**Os12g0145700 Pyruvate kinase 2, cytosolic, Oryza sativa [Q2QXR8]**

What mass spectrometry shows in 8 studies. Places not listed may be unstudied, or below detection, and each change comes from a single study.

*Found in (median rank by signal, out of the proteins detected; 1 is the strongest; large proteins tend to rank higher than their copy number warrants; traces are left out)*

* cultured cells | #42 of 1900 (1 study)
* anther | #280 of 1700 (1 study)
* leaf (Oryza sativa with Magnaporthe oryzae) | #1000 of 1600 (1 study)
* seedling | #2100 of 4200 (1 study)
* leaf | #3100 of 7500 (3 studies, 180 to 5000)
* shoot | #2600 of 4300 (1 study)
* shoot (Oryza sativa with Rhizoctonia solani) | #2700 of 4300 (1 study)